**Uncharacterized protein C19orf47 homolog (Q8R3Y5) in Mus musculus**

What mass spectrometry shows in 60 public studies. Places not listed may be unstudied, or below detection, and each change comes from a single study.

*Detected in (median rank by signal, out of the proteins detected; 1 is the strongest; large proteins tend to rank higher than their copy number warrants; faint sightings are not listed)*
• lymph node T cells	rank 1600 of 7000 (1 study)
• T cells	rank 2100 of 7400 (1 study)
• naive CD8+ T cells	rank 1900 of 4700 (2 studies)
• B cells	rank 2800 of 6800 (2 studies, 2200 to 3300)
• osteoclasts	rank 2000 of 3400 (1 study)
• muscle stem cells	rank 2600 of 5900 (2 studies, 1300 to 4000)
• CGR8 cells	rank 2800 of 6000 (1 study)
• natural killer cells	rank 2500 of 4600 (1 study)
• RAW264.7 cells	rank 2400 of 4500 (2 studies, 1900 to 2900)
• J774A.1 cells	rank 2800 of 5900 (1 study)
• muscle-tendon junction	rank 2200 of 3400 (1 study)
• skeletal muscle	rank 2200 of 3200 (1 study)
• CD8+ T cells	rank 3400 of 6700 (7 studies, 2900 to 4700)
• retina	rank 3000 of 5100 (2 studies, 2000 to 3900)
• BMA3.1A7 cells	rank 3100 of 5500 (1 study)
• embryo head	rank 3600 of 7400 (1 study)
• immortalized bone marrow-derived macrophages	rank 3300 of 5600 (2 studies, 3200 to 3400)
• CD4+ T cells	rank 3600 of 6600 (2 studies, 3300 to 4000)
• Th2 cells	rank 3800 of 7200 (1 study)
• embryonic fibroblasts	rank 3600 of 6400 (3 studies, 3200 to 5400)
• round spermatids	rank 3800 of 7000 (1 study)
• bone marrow-derived macrophages	rank 3700 of 6300 (3 studies, 3000 to 4800)
• cytotoxic T cells	rank 3800 of 6700 (4 studies, 3000 to 4000)
• BV-2 cells	rank 4500 of 8100 (1 study)
• microglia	rank 4300 of 7000 (1 study)
• colon epithelial cells	rank 4000 of 6200 (2 studies, 3200 to 4800)
• embryonic stem cells	rank 4000 of 6200 (6 studies, 2900 to 4500)
• hematopoietic progenitor cells	rank 4200 of 6600 (1 study)
• activated B cells	rank 4700 of 7800 (2 studies, 4200 to 5300)
• thymus	rank 5200 of 7900 (2 studies, 5100 to 5300)
• spinal cord macrophages	rank 5700 of 8400 (1 study)

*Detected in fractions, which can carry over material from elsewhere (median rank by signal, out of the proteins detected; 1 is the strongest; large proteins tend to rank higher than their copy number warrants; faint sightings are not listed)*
• RAW264.7 cells, phagosomes	rank 600 of 2800 (1 study)

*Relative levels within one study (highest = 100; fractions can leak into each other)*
• fractions of neural stem cells: nucleus 100, whole 28, cytosol 11

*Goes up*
• activated vs naive — primary B cells from mouse lymph nodes — 1.6x (n=3)
• CCl4 vs olive oil control — liver of male C57BL/6 mice — 1.5x (n=3)
• fast food-mimicking diet vs low-fat diet, both at 22 °C for 24 weeks — liver of adult male mice — 2.3x (n=6)
• early pachytene vs zygotene spermatocytes — sorted male germ cells from mouse testis — 2.7x (n=3)

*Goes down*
• TLR9 ligand added vs none, in wild-type B cells stimulated with anti-IgM and anti-CD40 — splenic CD23+ B cells from mice, purified and stimulated in vitro — 1.4x (n=4)
• TLR9 ligand added vs none, in Rock1 knockout B cells stimulated with anti-IgM and anti-CD40 — splenic CD23+ B cells from mice, purified and stimulated in vitro — 1.4x (n=4)
• differentiated enterocyte-like state (Wnt inhibition with IWP-2) vs crypt-like state (Wnt stimulation with CHIR99021) — mini-gut organoids grown from mouse Lgr5+ intestinal stem cells in Matrigel — quantified only in crypt-like (n=3)
• differentiated (Wnt inhibition, IWP-2) vs crypt-like (Wnt stimulation, CHIR99021) — mini-gut organoids grown in Matrigel from mouse Lgr5+ intestinal stem cells — quantified only in Crypt-like (n=3)
• 4 weeks vs 1 week of age — kidney of C57BL/6J mice — 1.7x (n=10)
• Neisseria OMVs (50 µg/mL, 24 h) vs PBS — mouse macrophages in culture — 2.2x (n=3)
• osmotic stress (sucrose 450 mosm/L, 24 h) vs control medium, both Bpgm knockdown — mouse embryonic fibroblast (MEF) cells — 1.5x (n=5)

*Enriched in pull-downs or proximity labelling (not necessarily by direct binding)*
• Smarca5-FLAG pull-down vs untagged wild-type control pull-down — anti-FLAG pull-downs from nuclear lysates of mouse embryonic stem cells — 2.3x (n=3)
• EU-labelled vs no-EU control, 6 h of NANOG degradation — EU-RNA click-chemistry pull-downs from mouse embryonic stem cells — quantified only in EU 6 h (n=3)

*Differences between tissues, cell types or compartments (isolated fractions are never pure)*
• nucleus vs whole cell input — mouse neural stem cells — 3.4x higher (n=4)
• nucleus vs cytosol — mouse neural stem cells — 7.6x higher (n=4)